**Opioid growth factor receptor-like protein 1 (OGFRL1) in Homo sapiens**

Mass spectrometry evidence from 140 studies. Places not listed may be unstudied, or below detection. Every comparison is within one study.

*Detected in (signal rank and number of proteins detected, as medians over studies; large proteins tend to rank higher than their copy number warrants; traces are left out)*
aortic smooth muscle cells: no. 200 of 5300 (1 study)
blastocyst: no. 1400 of 5800 (1 study)
ovarian clear cell carcinoma cells: no. 1600 of 6100 (1 study)
dentate gyrus: no. 1500 of 4900 (1 study)
Merkel cell carcinoma xenograft tumor (Homo sapiens with Mus musculus): no. 2300 of 11000 (1 study)
OCI-AML3 cells: no. 1500 of 4500 (2 studies, 910 to 2100)
ARPE-19 cells: no. 2000 of 8300 (1 study)
iPSC-derived microglia: no. 1900 of 6700 (2 studies, 1200 to 2500)
cholangiocytes: no. 2000 of 7500 (1 study)
OVCAR-8 cells: no. 1900 of 6300 (2 studies, 1800 to 2000)
iPSC-derived macrophages: no. 2500 of 7200 (2 studies, 1900 to 3100)
neutrophils: no. 1700 of 3100 (4 studies, 1300 to 2000)
AML cells: no. 2600 of 6600 (1 study)
blood platelets: no. 2100 of 4100 (1 study)
SaOS-2 cells: no. 2700 of 7000 (1 study)
medulla oblongata: no. 1800 of 2900 (1 study)
white matter: no. 2500 of 5200 (2 studies, 1800 to 3100)
kidney tubular epithelial cells: no. 3500 of 9200 (1 study)
soleus muscle: no. 2800 of 5800 (1 study)
THP-1 macrophages: no. 2700 of 5500 (4 studies, 2400 to 3700)
microglia: no. 3100 of 7200 (1 study)
blood neutrophils: no. 2400 of 4100 (5 studies, 1800 to 2500)
cerebral cortex: no. 2800 of 5500 (4 studies, 2000 to 3400)
THP-1 macrophages (Homo sapiens with Vaccinia virus): no. 3100 of 7200 (1 study)
hippocampus: no. 2600 of 4700 (2 studies, 2100 to 3000)
RCC4 cells: no. 3200 of 6300 (1 study)
cerebellum: no. 2500 of 3800 (1 study)
HUVEC-CS cells: no. 3300 of 5900 (1 study)
NCI-H2030 cells: no. 3200 of 5600 (2 studies)
peripheral blood mononuclear cells: no. 3400 of 6300 (3 studies, 3000 to 3700)
CA1 region of hippocampus: no. 3100 of 5300 (1 study)
NB4 cells: no. 2700 of 3800 (1 study)
frontal cortex: no. 3200 of 5500 (2 studies, 2700 to 3800)
gingival fibroblasts (Homo sapiens with Human alphaherpesvirus 1): no. 3100 of 5200 (1 study)
cultured breast cell line: no. 3600 of 6900 (1 study)
brain: no. 3100 of 5100 (3 studies, 1700 to 3600)
temporal cortex: no. 3000 of 4800 (2 studies, 2700 to 3400)
MDA-MB-231 cells: no. 3500 of 6400 (9 studies, middle half 3200 to 3900)
bronchoalveolar lavage fluid: no. 3000 of 4600 (1 study)
skin tumor: no. 3600 of 6500 (1 study)
monocyte-derived macrophages: no. 3400 of 5700 (4 studies, 2300 to 4100)
Flp-In T-REx 293 cells: no. 4200 of 8300 (1 study)
2-cell embryo: no. 3600 of 6100 (1 study)
cultured adipocytes: no. 3700 of 6000 (1 study)
MRC-5 cells (Homo sapiens with Simian adenovirus Y25 with Severe acute respiratory syndrome coronavirus 2): no. 3800 of 5900 (1 study)
choroid plexus organoids: no. 3900 of 6300 (1 study)
giant cell tumor of bone cells: no. 4200 of 7000 (1 study)
THP-1 cells: no. 4000 of 6500 (2 studies, 3400 to 4700)
U937 cells: no. 4300 of 7300 (1 study)
skin organoid epidermis: no. 4300 of 7100 (1 study)
prefrontal cortex: no. 4800 of 8500 (1 study)
MRC-5 cells: no. 4000 of 5900 (1 study)
BT-549 cells: no. 4500 of 7500 (1 study)
pancreatic tumor: no. 4500 of 7600 (1 study)
iPSC-derived myoblasts: no. 3900 of 5700 (1 study)
renal proximal tubular epithelial cells (Homo sapiens with BK polyomavirus): no. 4200 of 6400 (1 study)
D283 Med cells: no. 5200 of 9600 (1 study)
LNCaP cells: no. 5100 of 8800 (1 study)
synovial membrane: no. 4500 of 7000 (1 study)
renal proximal tubular epithelial cells: no. 4400 of 6400 (1 study)
MFM223 and MDA-MB-231 cells: no. 4600 of 6900 (1 study)
H441 cells: no. 4800 of 7700 (2 studies, 4800 to 4900)
breast tumor: no. 4500 of 6700 (1 study)
LM2 cells: no. 4700 of 7400 (1 study)
PSN1 cells: no. 5200 of 8900 (1 study)
hTERT RPE-1 cells: no. 4700 of 7100 (1 study)
OVCAR-3 cells: no. 4800 of 7300 (1 study)
OCI-Ly1 cells: no. 5100 of 7900 (1 study)
OV81.2 cells: no. 4900 of 7200 (1 study)
SK-N-BE(2) cells: no. 5200 of 7600 (1 study)
DLD-1 cells: no. 5900 of 9300 (2 studies, 5200 to 6600)
lentoid bodies: no. 6000 of 8700 (1 study)
HEK293 cells: no. 6100 of 8700 (1 study)

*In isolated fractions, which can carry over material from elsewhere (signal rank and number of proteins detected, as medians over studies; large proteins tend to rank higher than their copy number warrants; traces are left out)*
spinal cord, synaptoneurosomes: no. 1100 of 5500 (1 study)

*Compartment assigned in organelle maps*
cytosol: NCI-H2009 cells

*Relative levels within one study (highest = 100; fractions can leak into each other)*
HCC1569 cells 100, BT-549 cells 90, LCC2 cells 37, HCC70 cells 30, down to HCC1954 cells 15
BT-549 cells 100, MDA-MB-231 cells 90, HCC1937 cells 56, HCC2157 cells 53, down to SUM185PE cells 44
OCI-AML3 cells 100, OCI-AML2 cells 10, SKM-1 cells 10, MM6 cells 6, down to MV4-11 cells 2
380 cells 100, TANOUE cells 79, Kasumi-10 cells 73, COG-LL-355h cells 72, down to P12-ICHIKAWA cells 5
SNU-387 cells 100, SNU-182 cells 76, HLE cells 28, HLF cells 20, down to HuH-6 cells 5
NCI-H2030 cells 100, BLM cells 20, A431 cells 19, MCF7 cells 17, down to SK-MEL-147 cells 6

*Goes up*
24 h after induction vs uninduced, both DMSO vehicle — chromatin fraction of human BLaER1 cells — 2.4× (n=3)
ML-792 (SUMOi) vs DMSO, 24 h after induction — chromatin fraction of human BLaER1 cells — 2.9× (n=3)
Torin vs DMSO — cultured human cells (FamC set) — 1.4× (n=4)
menadione vs untreated — human DU145 prostate cancer cells — 1.7× (n=4)
5 µM FRB44 vs untreated — patient-derived GNS166 glioma stem cells cultured as adherent neural stem cell cultures — 1.6× (n=4)
replicative senescent vs proliferative — NP-40-soluble fraction of human IMR90 lung fibroblasts — 1.8× (n=4)
replicative senescence vs proliferative — human IMR90 lung fibroblasts — 1.6× (n=4)
replicative senescence vs proliferative, both treated with 8 uM Bortezomib for 4 h — human IMR90 lung fibroblasts — 1.7× (n=4)
day 1 vs day 0 of neuronal differentiation — H9 human embryonic stem cells differentiating into induced neurons by NGN2 induction — 3.9× (n=2)
day 2 vs day 0 of neuronal differentiation — H9 human embryonic stem cells differentiating into induced neurons by NGN2 induction — 3.6× (n=2)
day 4 vs day 0 of neuronal differentiation — H9 human embryonic stem cells differentiating into induced neurons by NGN2 induction — 2.8× (n=2)
day 6 vs day 0 of neuronal differentiation — H9 human embryonic stem cells differentiating into induced neurons by NGN2 induction — 3.2× (n=2); this study has 3 more such comparisons
iPSC-derived endothelial cells (day 21) vs undifferentiated iPSCs — human iPSC-derived endothelial cells vs human induced pluripotent stem cells — quantified only in iEC (n=3)
IL-4 (48 h) vs untreated — macrophages differentiated from human induced pluripotent stem cells — 2.1× (n=3)
day 3 of neuronal differentiation vs undifferentiated iPSCs — human KOLF2.1J iPSCs differentiated into neurons in culture — 3.2× (n=5)
day 7 of neuronal differentiation vs undifferentiated iPSCs — human KOLF2.1J iPSCs differentiated into neurons in culture — 6.3× (n=5)
day 10 of neuronal differentiation vs undifferentiated iPSCs — human KOLF2.1J iPSCs differentiated into neurons in culture — 7.1× (n=5)
day 14 of neuronal differentiation vs undifferentiated iPSCs — human KOLF2.1J iPSCs differentiated into neurons in culture — 4.9× (n=5); this study has 2 more such comparisons
day 13 of differentiation vs day 0 iPSCs — human Ff-I01 iPSCs differentiated into hepatocyte-like cells in 2D culture — 2.6× (n=3)
day 17 of differentiation vs day 0 iPSCs — human Ff-I01 iPSCs differentiated into hepatocyte-like cells in 2D culture — 4.4× (n=2)
day 21 of differentiation vs day 0 iPSCs — human Ff-I01 iPSCs differentiated into hepatocyte-like cells in 2D culture — 3.3× (n=3)
long-term estrogen-deprived (LTED) cells in their own estrogen-free medium vs parental cells in normal medium — human MCF7 breast cancer cells — 2.3× (n=3)
palbociclib (7 days) vs DMSO, in serum-containing medium — human MDA-MB-231 breast cancer cells — 1.4× (n=2)
JNJ-64619178 plus indisulam (96 h) vs DMSO — human PSN1 pancreatic cancer cells — 1.5× (n=8)
doxycycline-induced EWSR1-FLI1 knockdown vs untreated — human RD-ES Ewing sarcoma cells with doxycycline-inducible EWSR1-FLI1 shRNA — 2.8× (n=3)
day 3 vs day 0 of neuronal induction, 2D culture — human ReNcell neural stem cells differentiated into neurons — 2.6× (n=2)
day 8 vs day 0 of neuronal induction, 2D culture — human ReNcell neural stem cells differentiated into neurons — 3.8× (n=2)
day 18 vs day 0 of neuronal induction, 2D culture — human ReNcell neural stem cells differentiated into neurons — 2.7× (n=2)
day 3 vs day 0 of neuronal induction, 3D culture — human ReNcell neural stem cells differentiated into neurons — 4.5× (n=2); this study has 2 more such comparisons
12 h after enzymatic dissociation vs undissociated monolayer — human induced pluripotent stem cell-derived retinal pigment epithelium monolayers — 1.5× (n=3)
48 h after enzymatic dissociation vs undissociated monolayer — human induced pluripotent stem cell-derived retinal pigment epithelium monolayers — 2× (n=3)
palbociclib alone (enlarged) vs palbociclib plus Torin1 for 6 days — human RPE1 cells arrested in G1 with palbociclib — 2.8× (n=3)
enlarged cells vs contact-inhibited cells, both in palbociclib for 6 days — human RPE1 cells arrested in G1 with palbociclib — 1.7× (n=3)
FT671 vs DMSO, undifferentiated — human SH-SY5Y neuroblastoma cells — quantified only in Undiff FT671 (n=3)
semantic dementia vs non-demented controls — laser-microdissected grey matter of temporal cortex from human post-mortem brain — 1.7× (n=22)
TBXT-inhibiting DARPin D4 vs control DARPin E3_5, both with non-targeting sgRNA — human UM-Chor1 chordoma cells expressing Cas9 — 1.9× (n=3)
TBXT-inhibiting DARPin D4 vs control DARPin E3_5, both with IGFBP3 knockout — human UM-Chor1 chordoma cells expressing Cas9 — 1.6× (n=3)

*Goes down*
Torin plus CK2 inhibitor vs Torin alone — cultured human cells (FamC set) — 1.4× (n=4)
FBL knockdown vs scrambled control, 96 h — cultured human cells — 1.4× (n=3)
embryoid body differentiation vs undifferentiated stem cells — embryoid bodies differentiated from human H9 embryonic stem cells vs human H9 embryonic stem cells — 4× (n=3)
hypoxia (1% O2, 1 week) vs normoxia (21% O2) — human HEK293 wild-type cells — 1.8× (n=3)
MG132 vs DMSO in cysteine-free medium — human HEK293T cells — 2.2× (n=4)
iPSC 201B7 vs parental dermal fibroblasts — human induced pluripotent stem cells 201B7 vs human dermal fibroblasts HDF1388 in culture — quantified only in Fibroblasts (n=3)
TGF-β for 48 h (samples labelled tgfb_1ug) vs untreated — primary human kidney proximal tubular epithelial cells (hTECs) expanded in culture — 1.3× (n=3)
TGF-β for 48 h (samples labelled tgfb_2ug) vs untreated — primary human kidney proximal tubular epithelial cells (hTECs) expanded in culture — 1.3× (n=3)
differentiation day 2 (48 h) vs proliferating myoblasts (day -1) — immortalized human KM155C25 skeletal muscle satellite cells — 1.4× (n=3)
differentiation day 3 (72 h) vs proliferating myoblasts (day -1) — immortalized human KM155C25 skeletal muscle satellite cells — 1.3× (n=3)
differentiation day 4 (96 h) vs proliferating myoblasts (day -1) — immortalized human KM155C25 skeletal muscle satellite cells — 1.3× (n=3)
compound T (48 h) vs DMSO — human LNCaP cells — 2× (n=3)
CD44 siRNA knockdown vs control — human MDA-MB-231 breast cancer cells — 1.3× (n=3)
radioresistant vs parental (radiosensitive) — human MDA-MB-231 triple-negative breast cancer cells — 1.7× (n=3)
PMA vs untreated — human MO3.13 oligodendroglial cell line — 1.6× (n=3)
CAF-induced MDSC vs immature dendritic cells — monocyte-derived myeloid cells from healthy human blood donors — quantified only in Immature DC (n=3)
500 nM brequinar (7 days) vs DMSO — human PaTu-8902 pancreatic cancer cells — 1.4× (n=3)
5 uM brequinar (7 days) vs DMSO — human PaTu-8902 pancreatic cancer cells — 1.7× (n=3)
compound T (48 h) vs DMSO — human PC3 cells — 1.7× (n=3)
50 nM IMP1088 for 18 h vs DMSO — membrane protein fraction (Triton X-114 detergent phase) of human SHEP21N neuroblastoma cells — 2.6× (n=3)

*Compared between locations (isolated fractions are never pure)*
density fraction 4 (endo-lysosomal-enriched EVs) vs fraction 1 (plasma membrane-enriched EVs) — extracellular vesicles isolated by density gradient from postmortem brain tissue of individuals with Alzheimer's disease — 1.9× higher (n=8)
MoVes vs small EVs — extracellular vesicles from human MDA-MB-231 breast cancer cells — 1.6× higher (n=3)

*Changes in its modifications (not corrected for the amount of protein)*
T413 phosphorylation (Q5TC84): 30 min anti-IgM stimulation vs unstimulated, both with DMSO solvent — human BL-2 Burkitt lymphoma cells — 2.6× higher (n=2)